== Protein content of domestic pig pancreas from paraffin-embedded tissue [1-405 of 6885] ==

Whole pancreata were taken from German landrace pigs that were non-pregnant or in early or late gestation. Tissue pieces were fixed in paraformaldehyde and embedded in paraffin. Sections were then deparaffinized, digested and measured by data-independent label-free mass spectrometry. The pig pancreas is mostly exocrine acinar tissue that makes digestive enzymes, with the hormone-producing islets forming only a small share of its cells.

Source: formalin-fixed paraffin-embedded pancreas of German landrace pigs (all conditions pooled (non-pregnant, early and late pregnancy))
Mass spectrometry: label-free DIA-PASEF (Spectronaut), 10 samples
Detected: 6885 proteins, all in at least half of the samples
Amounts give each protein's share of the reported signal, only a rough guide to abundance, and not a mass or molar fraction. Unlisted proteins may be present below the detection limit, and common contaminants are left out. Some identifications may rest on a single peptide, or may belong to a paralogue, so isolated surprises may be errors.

gene,name,abundance (%),detected_in
H2AC20,Histone H2A,0.87,10/10
P4HB,Protein disulfide-isomerase,0.85,10/10
H1-3,Histone H2B,0.81,10/10
P62802,Histone H4,0.8,10/10
AMY2,Pancreatic alpha-amylase,0.74,10/10
EEF1A1,Tr-type G domain-containing protein,0.7,10/10
ACTB,"Actin, cytoplasmic 1",0.68,10/10
GP2,Glycoprotein 2,0.67,10/10
FKBP11,peptidylprolyl isomerase,0.66,10/10
ALB,Albumin,0.64,10/10
PDIA2,protein disulfide-isomerase,0.6,10/10
HSPA5,Endoplasmic reticulum chaperone BiP,0.53,10/10
PNLIP,Pancreatic triacylglycerol lipase,0.52,10/10
CPA1,Carboxypeptidase A1,0.51,10/10
SRM,Spermidine synthase,0.51,10/10
PPIB,Peptidyl-prolyl cis-trans isomerase,0.5,10/10
EFHD2,EF-hand domain family member D2,0.48,9/10
HSP90B1,Endoplasmin,0.48,10/10
CTRL,Chymotrypsin like,0.48,10/10
RPL18,Large ribosomal subunit protein eL18,0.46,10/10
RPS9,Small ribosomal subunit protein uS4,0.46,10/10
ATP5F1A,"ATP synthase F(1) complex subunit alpha, mitochondrial",0.45,10/10
PPIA,Peptidyl-prolyl cis-trans isomerase A,0.45,10/10
RPL6,Large ribosomal subunit protein eL6,0.45,10/10
PRDX5,Peroxiredoxin-5,0.45,10/10
RPL23A,Ribosomal protein L23a,0.44,10/10
RPS3,Small ribosomal subunit protein uS3,0.44,10/10
RPS25,40S ribosomal protein S25,0.43,10/10
RPS23,Small ribosomal subunit protein uS12,0.42,10/10
H3-3A,Histone H3.3,0.42,10/10
CPB1,Carboxypeptidase B,0.42,10/10
RPL7,Large ribosomal subunit protein uL30,0.42,10/10
RPL26L1,60S ribosomal protein L26-like 1 isoform X1,0.41,10/10
PDIA3,Protein disulfide-isomerase,0.41,10/10
RPL12,Large ribosomal subunit protein uL11,0.41,10/10
CLPS,Colipase,0.4,10/10
HBA,Hemoglobin subunit alpha,0.4,10/10
ATP5F1B,ATP synthase subunit beta,0.39,10/10
RPL14,Large ribosomal subunit protein eL14,0.39,10/10
SELENBP1,Methanethiol oxidase,0.39,10/10
PDIA4,Protein disulfide-isomerase,0.38,10/10
DNASE1,Deoxyribonuclease-1,0.37,10/10
RPS28,Small ribosomal subunit protein eS28,0.36,10/10
RPL36,60S ribosomal protein L36,0.35,10/10
RPS15A,Small ribosomal subunit protein uS8,0.35,10/10
ANXA5,Annexin,0.34,10/10
EEF2,Eukaryotic translation elongation factor 2,0.34,10/10
RPS27A,Ubiquitin carboxyl extension protein 80,0.34,10/10
RPSA,Small ribosomal subunit protein uS2,0.34,10/10
CELA1,Chymotrypsin-like elastase family member 1,0.34,10/10
RPL31,Large ribosomal subunit protein eL31,0.34,10/10
RPS8,40S ribosomal protein S8,0.33,10/10
PLA2G1B,"Phospholipase A2, major isoenzyme",0.33,10/10
RPS6,40S ribosomal protein S6,0.33,10/10
RPS4X,40S ribosomal protein S4,0.33,10/10
RPL34,Large ribosomal subunit protein eL34,0.33,10/10
PRDX4,thioredoxin-dependent peroxiredoxin,0.33,10/10
RPS16,Small ribosomal subunit protein uS9,0.32,10/10
RPS3A,Small ribosomal subunit protein eS1,0.31,10/10
RRBP1,Ribosome binding protein 1,0.31,10/10
RPS19,Small ribosomal subunit protein eS19,0.31,10/10
BCAT1,Branched-chain-amino-acid aminotransferase,0.31,10/10
RPL13,60S ribosomal protein L13,0.31,10/10
CRYZ,Quinone oxidoreductase,0.3,10/10
RPL23,Large ribosomal subunit protein uL14,0.3,10/10
COL1A1,Collagen alpha-1(I) chain preproprotein,0.3,10/10
RPS26,Small ribosomal subunit protein eS26,0.3,10/10
ENO1,Alpha-enolase,0.3,10/10
RNASE1,Ribonuclease pancreatic,0.29,10/10
DDOST,Dolichyl-diphosphooligosaccharide--protein glycosyltransferase 48 kDa subunit,0.29,10/10
ERP29,Endoplasmic reticulum resident protein 29,0.29,10/10
RPS7,40S ribosomal protein S7,0.29,10/10
CALR,Calreticulin,0.29,10/10
RPL29,Large ribosomal subunit protein eL29,0.28,10/10
OVGP1,Oviduct-specific glycoprotein,0.28,10/10
RPL30,Large ribosomal subunit protein eL30,0.28,10/10
RPL27,Large ribosomal subunit protein eL27,0.28,10/10
RPLP2,Large ribosomal subunit protein P2,0.27,10/10
SSR1,Translocon-associated protein subunit alpha,0.27,10/10
RPS18,Small ribosomal subunit protein uS13,0.27,10/10
H1-2,Histone H2B,0.27,10/10
PRDX1,Peroxiredoxin-1,0.27,10/10
RPS20,Small ribosomal subunit protein uS10,0.26,10/10
RPL22,Large ribosomal subunit protein eL22,0.26,10/10
RPL17,Large ribosomal subunit protein uL22,0.26,10/10
HSPA1B,Heat shock 70 kDa protein 1B,0.26,10/10
GPD1L,Glycerol-3-phosphate dehydrogenase,0.25,10/10
RPLP0,Large ribosomal subunit protein uL10,0.25,10/10
RPL24,Large ribosomal subunit protein eL24,0.25,10/10
RPS5,Ribosomal protein S5,0.25,10/10
RPL38,Large ribosomal subunit protein eL38,0.25,10/10
RPS2,Small ribosomal subunit protein uS5,0.25,10/10
PKM,Multifunctional fusion protein,0.25,10/10
RPL13A,Large ribosomal subunit protein uL13,0.25,10/10
CTRB2,Chymotrypsinogen B2,0.25,10/10
PHGDH,D-3-phosphoglycerate dehydrogenase,0.24,10/10
RPL8,Large ribosomal subunit protein uL2,0.24,10/10
YWHAB,14-3-3 protein beta/alpha,0.24,10/10
PEBP1,Phosphatidylethanolamine-binding protein 1,0.24,10/10
FAU,Small ribosomal subunit protein eS30,0.24,10/10
EIF5A,Eukaryotic translation initiation factor 5A-1,0.24,10/10
RPL32,Large ribosomal subunit protein eL32,0.24,10/10
RPS12,Small ribosomal subunit protein eS12,0.23,10/10
RACK1,Small ribosomal subunit protein RACK1,0.23,10/10
RPS21,Small ribosomal subunit protein eS21,0.23,10/10
P02554,Tubulin beta chain,0.23,10/10
PDIA6,Protein disulfide-isomerase A6,0.23,10/10
HNRNPA2B1,Heterogeneous nuclear ribonucleoproteins A2/B1,0.22,10/10
TUBA1B,Tubulin alpha-1B chain,0.22,10/10
LDHB,L-lactate dehydrogenase B chain,0.22,10/10
PRSS2,trypsin,0.22,10/10
CEL,Carboxyl ester lipase,0.22,10/10
COL1A2,Collagen alpha-2(I) chain,0.22,10/10
RPS27L,40S ribosomal protein S27,0.21,10/10
RPL15,Large ribosomal subunit protein eL15,0.21,10/10
RPL10,Large ribosomal subunit protein uL16,0.21,10/10
SSR4,Translocon-associated protein subunit delta,0.21,10/10
ARHGDIA,Rho GDP-dissociation inhibitor 1,0.21,10/10
RPN1,Dolichyl-diphosphooligosaccharide--protein glycosyltransferase subunit 1,0.21,10/10
MIF,Macrophage migration inhibitory factor,0.2,10/10
GAPDH,Glyceraldehyde-3-phosphate dehydrogenase,0.2,10/10
RPL3,Large ribosomal subunit protein uL3,0.2,10/10
HSPE1,"10 kDa heat shock protein, mitochondrial",0.2,10/10
RPL9,Large ribosomal subunit protein uL6,0.2,10/10
HSP90AB1,Heat shock protein HSP 90-beta,0.2,10/10
GATM,"Glycine amidinotransferase, mitochondrial",0.2,10/10
HSPA8,Heat shock protein family A (Hsp70) member 8,0.2,10/10
SPCS2,Signal peptidase complex subunit 2,0.2,10/10
SND1,Staphylococcal nuclease domain-containing protein,0.19,10/10
RPL35,Large ribosomal subunit protein uL29,0.19,10/10
RPL10A,Large ribosomal subunit protein uL1,0.19,10/10
ALDOA,Fructose-bisphosphate aldolase,0.19,10/10
RPS24,40S ribosomal protein S24,0.19,10/10
CA2,Carbonic anhydrase,0.19,10/10
RPS11,Small ribosomal subunit protein uS17,0.19,10/10
HYOU1,Hypoxia up-regulated protein 1,0.19,10/10
RPL18A,Large ribosomal subunit protein eL20,0.19,10/10
VCP,Transitional endoplasmic reticulum ATPase,0.19,10/10
EEF1G,Elongation factor 1-gamma,0.19,10/10
GSTO1,Glutathione S-transferase omega-1,0.18,10/10
ACTG1,Actin gamma 1,0.18,10/10
TMED10,Transmembrane emp24 domain-containing protein 10,0.18,10/10
PARK7,protein deglycase,0.18,10/10
NUDT3,diphosphoinositol-polyphosphate diphosphatase,0.18,10/10
HSPA2,Heat shock-related 70 kDa protein 2,0.18,10/10
COMT,Catechol O-methyltransferase,0.17,10/10
RPS13,Small ribosomal subunit protein uS15,0.17,10/10
INS,Insulin,0.17,10/10
SYCN,Syncollin,0.17,10/10
NME2,Nucleoside diphosphate kinase B,0.17,10/10
FBRSL1,Fibrosin like 1,0.17,10/10
ABHD14B,Putative protein-lysine deacylase ABHD14B,0.17,10/10
PGK1,Phosphoglycerate kinase 1,0.17,10/10
HBB,Hemoglobin subunit beta,0.16,10/10
AKR1C8,Aldo-keto reductase family 1 member C8,0.16,10/10
LMLN,Leishmanolysin-like peptidase,0.16,10/10
EIF4A1,ATP-dependent RNA helicase,0.16,10/10
TF,Serotransferrin,0.16,10/10
CYB5A,Cytochrome b5,0.16,10/10
RPL21,Large ribosomal subunit protein eL21,0.16,10/10
PRDX2,Peroxiredoxin-2,0.16,10/10
RPS15,Small ribosomal subunit protein uS19,0.16,10/10
RPS17,Small ribosomal subunit protein eS17,0.15,10/10
RPN2,Dolichyl-diphosphooligosaccharide--protein glycosyltransferase subunit 2,0.15,10/10
KRT18,Keratin 18,0.15,10/10
HSPB1,Heat shock protein beta-1,0.15,10/10
RAB1B,Ras-related protein Rab-1B,0.15,10/10
PCBP1,Poly(rC) binding protein 1,0.15,10/10
HDLBP,Vigilin,0.15,10/10
PGRMC1,Membrane-associated progesterone receptor component 1,0.15,10/10
RPL11,Large ribosomal subunit protein uL5,0.14,10/10
EEF1D,Elongation factor 1-delta,0.14,10/10
ALDH9A1,4-trimethylaminobutyraldehyde dehydrogenase,0.14,10/10
TXN,Thioredoxin,0.14,10/10
ALDH6A1,methylmalonate-semialdehyde dehydrogenase (CoA acylating),0.14,10/10
EEF1B2,Elongation factor 1-beta,0.14,10/10
IGHG3,IgG heavy chian constant region,0.14,10/10
IGHG1,IgG heavy chian constant region,0.14,10/10
MDH2,"Malate dehydrogenase, mitochondrial",0.14,10/10
RPL7A,Large ribosomal subunit protein eL8,0.14,10/10
RPL28,Large ribosomal subunit protein eL28,0.13,10/10
GSTM3,Glutathione S-transferase,0.13,10/10
KRT19,"Keratin, type I cytoskeletal 19",0.13,10/10
MYL6,Myosin light polypeptide 6,0.13,10/10
LTC4S,Leukotriene C4 synthase,0.13,10/10
MDH1,"Malate dehydrogenase, cytoplasmic",0.13,10/10
SOD1,Superoxide dismutase [Cu-Zn],0.13,10/10
HNRNPK,Heterogeneous nuclear ribonucleoprotein K,0.13,10/10
SARS1,serine--tRNA ligase,0.12,10/10
CKAP4,Cytoskeleton-associated protein 4,0.12,10/10
SEC61G,Protein transport protein Sec61 subunit gamma,0.12,10/10
SPINK1,Serine protease inhibitor Kazal-type 1,0.12,10/10
CFL1,Cofilin-1,0.12,10/10
RIDA,2-iminobutanoate/2-iminopropanoate deaminase,0.12,10/10
EPHX1,Epoxide hydrolase 1,0.12,10/10
P01846,Ig lambda chain C region,0.12,10/10
GCG,Pro-glucagon,0.12,10/10
NUCB2,Nucleobindin 2,0.12,10/10
PRDX3,"Thioredoxin-dependent peroxide reductase, mitochondrial",0.12,10/10
CTH,Cystathionine gamma-lyase,0.12,10/10
COL6A1,Collagen type VI alpha 1 chain,0.11,10/10
DPEP1,Dipeptidase 1,0.11,10/10
TKT,Transketolase,0.11,10/10
PFN1,Profilin,0.11,10/10
TMED6,Transmembrane p24 trafficking protein 6,0.11,10/10
SRPRB,Signal recognition particle receptor subunit beta,0.11,10/10
UFM1,Ubiquitin-fold modifier 1,0.11,10/10
TUBB,Tubulin beta chain,0.11,10/10
COL6A3,Collagen type VI alpha 3 chain,0.11,10/10
SERPINI2,Serpin family I member 2,0.11,10/10
CMPK1,UMP-CMP kinase,0.1,10/10
AKR1A1,Aldo-keto reductase family 1 member A1,0.1,10/10
H2AZ2,Histone H2A,0.1,10/10
NCL,Nucleolin,0.1,10/10
NANS,N-acetylneuraminate synthase,0.1,10/10
AGMAT,Agmatinase,0.1,10/10
CHD2,DNA helicase,0.099,10/10
VDAC2,Non-selective voltage-gated ion channel VDAC2,0.098,10/10
RPL36A,Large ribosomal subunit protein eL42,0.098,10/10
PCBP2,Poly(rC) binding protein 2,0.097,10/10
VAT1,Vesicle amine transport 1,0.097,10/10
VCL,Vinculin,0.097,10/10
ECHS1,"Enoyl-CoA hydratase, mitochondrial",0.097,10/10
HSPD1,"60 kDa heat shock protein, mitochondrial",0.096,10/10
FBP1,"Fructose-1,6-bisphosphatase 1",0.094,10/10
PA2G4,"Proliferation-associated 2G4, 38kDa",0.094,10/10
ERP27,Endoplasmic reticulum protein 27,0.094,10/10
HADH,"Hydroxyacyl-coenzyme A dehydrogenase, mitochondrial",0.093,10/10
MYL12B,Myosin light chain 12B,0.093,10/10
SEC23B,Protein transport protein SEC23,0.093,10/10
SDSL,L-serine ammonia-lyase,0.093,10/10
ASNS,Asparagine synthetase [glutamine-hydrolyzing],0.091,10/10
CELA2A,Chymotrypsin-like elastase family member 2A,0.09,10/10
HNRNPA1,Heterogeneous nuclear ribonucleoprotein A1,0.09,10/10
GDI2,Rab GDP dissociation inhibitor beta,0.089,10/10
ANXA2,Annexin A2,0.089,10/10
PHPT1,14 kDa phosphohistidine phosphatase,0.088,10/10
YARS1,Tyrosine--tRNA ligase,0.088,10/10
HNRNPU,Heterogeneous nuclear ribonucleoprotein U,0.088,10/10
MANF,Mesencephalic astrocyte derived neurotrophic factor,0.088,10/10
GARS1,Glycine--tRNA ligase,0.087,10/10
DCXR,L-xylulose reductase,0.087,10/10
ACTN4,Alpha-actinin-4,0.087,10/10
PSAT1,Phosphoserine aminotransferase,0.087,10/10
TMEM258,Transmembrane protein 258,0.087,10/10
ALDH1L2,10-formyltetrahydrofolate dehydrogenase,0.087,10/10
VIM,Vimentin,0.086,10/10
KRT7,"Keratin, type II cytoskeletal 7",0.086,10/10
MYH9,Myosin-9,0.085,10/10
HNRNPM,Heteroous nuclear ribonucleoprotein M,0.083,10/10
COL6A2,Collagen type VI alpha 2 chain,0.083,10/10
PGM2,Phosphoglucomutase 2,0.082,10/10
SEC61A1,Protein transport protein Sec61 subunit alpha isoform 1,0.082,10/10
LTA4H,Leukotriene A(4) hydrolase,0.081,10/10
DNAJB11,DnaJ homolog subfamily B member 11,0.081,10/10
DDX17,RNA helicase,0.081,10/10
ANXA6,Annexin,0.081,10/10
HNRNPH1,Heterogeneous nuclear ribonucleoprotein H1,0.079,10/10
ALDH2,"Aldehyde dehydrogenase, mitochondrial",0.079,10/10
TMSB4,Thymosin beta-4,0.079,10/10
HSPA9,"Stress-70 protein, mitochondrial",0.079,10/10
GAMT,guanidinoacetate N-methyltransferase,0.079,10/10
DBI,Acyl-CoA-binding protein,0.078,10/10
MT-CO2,Cytochrome c oxidase subunit 2,0.078,10/10
MGST2,Microsomal glutathione S-transferase 2,0.078,10/10
RPL37A,Ribosomal protein L37a,0.078,10/10
ACO2,"Aconitate hydratase, mitochondrial",0.077,10/10
COPA,Coatomer subunit alpha,0.077,10/10
ATP1A2,Sodium/potassium-transporting ATPase subunit alpha-2,0.077,9/10
COPG1,Coatomer subunit gamma,0.077,10/10
ASS1,Argininosuccinate synthase,0.076,10/10
RPL5,Large ribosomal subunit protein uL18,0.076,10/10
ATP1B1,Sodium/potassium-transporting ATPase subunit beta-1,0.076,10/10
SELENOM,Selenoprotein M,0.076,10/10
TST,Sulfurtransferase,0.075,10/10
TUBB4A,Tubulin beta chain,0.075,10/10
RPS29,Small ribosomal subunit protein uS14,0.075,10/10
PABPC4,Polyadenylate-binding protein,0.075,10/10
SEC11C,Signal peptidase complex catalytic subunit SEC11,0.075,10/10
LRRC59,Leucine rich repeat containing 59,0.074,10/10
ETFB,Electron transfer flavoprotein subunit beta,0.073,10/10
HNRNPC,RRM domain-containing protein,0.073,10/10
PGAM1,Phosphoglycerate mutase,0.073,10/10
ANXA4,Annexin A4,0.072,10/10
H1-10,H1.10 linker histone,0.072,10/10
RAN,GTP-binding nuclear protein Ran,0.072,10/10
LMAN1,"Lectin, mannose binding 1",0.072,10/10
VARS1,Valine--tRNA ligase,0.071,10/10
NACA,NAC-A/B domain-containing protein,0.071,10/10
USO1,General vesicular transport factor p115,0.071,10/10
BDH2,Dehydrogenase/reductase SDR family member 6,0.07,10/10
RHOA,Transforming protein RhoA,0.07,10/10
CTSD,Cathepsin D,0.07,10/10
VIL1,Villin-1,0.07,10/10
TBL2,Transducin beta like 2,0.07,10/10
SRSF2,Serine/arginine-rich splicing factor 2,0.07,10/10
CBR3,Carbonyl reductase (NADPH),0.069,10/10
TUBA4A,Tubulin alpha-4A chain,0.069,10/10
H1-0,Histone H1.0,0.068,10/10
FBN1,Fibrillin-1,0.068,10/10
GPI,Glucose-6-phosphate isomerase,0.068,10/10
CNPY2,Saposin B-type domain-containing protein,0.068,10/10
TPI1,Triosephosphate isomerase,0.068,10/10
AKR7A2,NADP-dependent oxidoreductase domain-containing protein,0.068,10/10
RAB1A,Ras-related protein Rab-1A,0.068,10/10
SEC22B,Vesicle-trafficking protein SEC22b,0.067,10/10
LMNA,Prelamin-A/C,0.067,10/10
HSP90AA1,Heat shock protein HSP 90-alpha,0.067,10/10
COX5B,"Cytochrome c oxidase subunit 5B, mitochondrial",0.066,10/10
DAD1,Dolichyl-diphosphooligosaccharide--protein glycosyltransferase subunit DAD1,0.066,10/10
TMEM109,Transmembrane protein 109,0.066,10/10
ALDH1A1,aldehyde dehydrogenase (NAD(+)),0.065,10/10
CBS,Cystathionine beta-synthase,0.065,10/10
STIP1,Stress-induced-phosphoprotein 1,0.064,10/10
ACTBL2,Actin beta like 2,0.064,10/10
PPA1,Inorganic pyrophosphatase,0.064,10/10
GLO1,Lactoylglutathione lyase,0.063,10/10
CANX,Calnexin,0.063,10/10
PRDX6,Peroxiredoxin-6,0.063,10/10
SYNCRIP,Synaptotagmin binding cytoplasmic RNA interacting protein,0.063,10/10
COPB2,Coatomer subunit beta',0.063,10/10
ACAD8,Acyl-CoA dehydrogenase family member 8,0.063,10/10
PCCB,"Propionyl-CoA carboxylase beta chain, mitochondrial",0.063,10/10
ETFA,Electron transfer flavoprotein subunit alpha,0.063,10/10
NAPRT,Nicotinate phosphoribosyltransferase,0.062,10/10
PGLS,6-phosphogluconolactonase,0.062,10/10
MACROH2A1,Core histone macro-H2A,0.062,10/10
IDH2,"Isocitrate dehydrogenase [NADP], mitochondrial",0.061,10/10
HNRNPD,Heterogeneous nuclear ribonucleoprotein D,0.061,10/10
PSAP,Saposin-B-Val,0.06,10/10
GLUD1,"Glutamate dehydrogenase 1, mitochondrial",0.06,10/10
NCCRP1,"NCCRP1, F-box associated domain containing",0.06,10/10
CSRP1,Cysteine and glycine-rich protein 1,0.06,10/10
AHCY,Adenosylhomocysteinase,0.06,10/10
RAB2A,Ras-related protein Rab-2A,0.059,10/10
HP1BP3,Heterochromatin protein 1-binding protein 3,0.058,10/10
GOT2,"Aspartate aminotransferase, mitochondrial",0.058,10/10
YBX1,Y-box binding protein 1,0.058,10/10
COX4I1,"Cytochrome c oxidase subunit 4 isoform 1, mitochondrial",0.058,10/10
GANAB,Neutral alpha-glucosidase AB,0.058,10/10
GSTP1,Glutathione S-transferase P,0.058,10/10
IARS1,isoleucine--tRNA ligase,0.058,10/10
LAP3,Cytosol aminopeptidase,0.057,10/10
CCT8,T-complex protein 1 subunit theta,0.057,10/10
UBA1,E1 ubiquitin-activating enzyme,0.057,10/10
STT3A,Dolichyl-diphosphooligosaccharide--protein glycosyltransferase subunit STT3A,0.057,10/10
TRAP1,TNF receptor associated protein 1,0.057,10/10
CAT,Catalase,0.057,10/10
ACY1,Aminoacylase-1,0.056,10/10
HDGF,Heparin binding growth factor,0.056,10/10
PMM2,Phosphomannomutase,0.056,10/10
NPM1,Nucleophosmin,0.056,10/10
TARS1,threonine--tRNA ligase,0.056,10/10
DDX1,ATP-dependent RNA helicase,0.056,10/10
ATOX1,Copper transport protein ATOX1,0.056,10/10
ST13,ST13 Hsp70 interacting protein,0.056,10/10
PRXL2A,Peroxiredoxin-like 2A,0.056,10/10
REEP5,Receptor expression-enhancing protein,0.056,10/10
ATP1A1,Sodium/potassium-transporting ATPase subunit alpha-1,0.056,10/10
EIF5,Eukaryotic translation initiation factor 5,0.055,10/10
FAAH,Fatty-acid amide hydrolase 1,0.055,10/10
SRPRA,SRP receptor subunit alpha,0.055,10/10
CRELD2,protein disulfide-isomerase,0.055,10/10
TPT1,Translationally-controlled tumor protein,0.055,10/10
NARS1,"Asparagine--tRNA ligase, cytoplasmic",0.055,10/10
SRSF7,Serine and arginine rich splicing factor 7,0.055,10/10
LMAN2,"Lectin, mannose binding 2",0.054,10/10
GBE1,"1,4-alpha-glucan branching enzyme",0.054,10/10
ARF4,ADP-ribosylation factor,0.054,10/10
COX5A,"Cytochrome c oxidase subunit 5A, mitochondrial",0.054,10/10
DHX9,RNA helicase,0.054,10/10
NME1,Nucleoside diphosphate kinase,0.054,10/10
ALDH3A2,Aldehyde dehydrogenase family 3 member A2,0.054,10/10
PABPC1,Polyadenylate-binding protein,0.054,10/10
NPEPPS,Aminopeptidase,0.054,10/10
PRKCSH,Glucosidase II subunit beta,0.053,10/10
HSPG2,Heparan sulfate proteoglycan 2,0.053,10/10
UBA5,Ubiquitin-like modifier-activating enzyme 5,0.053,10/10
SRSF3,Serine and arginine rich splicing factor 3,0.053,10/10
KHSRP,KH-type splicing regulatory protein,0.053,10/10
PNLIPRP2,Pancreatic lipase-related protein 2,0.053,10/10
LARP1,"La ribonucleoprotein 1, translational regulator",0.053,10/10
NID1,Nidogen 1,0.052,10/10
CYB5B,Cytochrome b5 type B,0.052,10/10
YBX3,Y-box binding protein 3,0.052,10/10
APRT,adenine phosphoribosyltransferase,0.052,10/10
VDAC1,Non-selective voltage-gated ion channel VDAC1,0.052,10/10
HNRNPAB,Heterogeneous nuclear ribonucleoprotein A/B,0.051,10/10
RPS27,40S ribosomal protein S27,0.051,10/10
ESD,S-formylglutathione hydrolase,0.051,10/10
SAR1A,Small COPII coat GTPase SAR1A,0.051,10/10
DDX3X,RNA helicase,0.051,10/10
SPTAN1,"Spectrin alpha, non-erythrocytic 1",0.051,10/10
QDPR,Dihydropteridine reductase,0.051,10/10
CDC42,Cell division control protein 42 homolog,0.05,10/10
EIF2S3,Eukaryotic translation initiation factor 2 subunit 3,0.05,10/10
EEF1A2,Elongation factor 1-alpha 2,0.05,10/10
CLTC,Clathrin heavy chain,0.05,10/10
EIF4H,Eukaryotic translation initiation factor 4H,0.05,10/10
PTBP1,Polypyrimidine tract-binding protein 1,0.05,10/10
HNRNPF,Heterogeneous nuclear ribonucleoprotein F,0.049,10/10
VAPA,Vesicle-associated membrane protein-associated protein A,0.049,10/10
ACLY,ATP-citrate synthase,0.049,10/10
CHGA,Chromogranin-A,0.049,10/10
RTCB,RNA-splicing ligase RtcB homolog,0.049,10/10

Secreted digestive enzymes are prominent: pancreatic alpha-amylase, triacylglycerol lipase with colipase, carboxypeptidases A1 and B, chymotrypsin-like protease and elastase. They rank alongside the zymogen-granule membrane protein GP2, ER folding machinery (several protein disulfide-isomerases, BiP, endoplasmin, FKBP11) and many ribosomal proteins, which reflects the heavy secretory load of acinar cells. Histones rank high, and hemoglobin and albumin come from blood retained in the tissue.